**Drosophila melanogaster EbpIII (Ejaculatory bulb-specific protein 3) [Q9W1C9]**

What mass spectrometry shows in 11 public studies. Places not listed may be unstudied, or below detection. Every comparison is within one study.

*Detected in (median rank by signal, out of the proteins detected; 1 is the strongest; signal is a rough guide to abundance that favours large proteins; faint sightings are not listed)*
head; no. 100 of 4600 (4 studies, 34 to 450)
whole body; no. 130 of 3100 (3 studies, 110 to 500)
prepupa; no. 380 of 6900 (1 study)
female reproductive tract; no. 220 of 1700 (1 study)
larva; no. 520 of 5100 (2 studies, 240 to 810)
testis; no. 750 of 5700 (1 study)

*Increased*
indirect flight muscles of adult Drosophila melanogaster | salm knockdown vs wild type | 2× (n=2)
whole third instar Drosophila melanogaster larvae | POLγ exonuclease-deficient mtDNA mutator vs tamas wild-type control | 1.6× (n=4)

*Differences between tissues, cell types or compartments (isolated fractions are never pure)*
Drosophila melanogaster | jump muscle vs flight muscle | 2.2× higher (n=2)